## RB1, RB transcriptional corepressor 1, Sus scrofa [A0A287APH4]

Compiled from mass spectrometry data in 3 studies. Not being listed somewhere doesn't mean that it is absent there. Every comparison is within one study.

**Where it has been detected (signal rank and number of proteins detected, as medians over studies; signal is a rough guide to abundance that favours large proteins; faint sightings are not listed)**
granulosa cells	no. 1800 of 4300 (1 study)
stomach fundus	no. 1500 of 2400 (1 study)
pancreatic ductal organoids	no. 5400 of 8300 (1 study)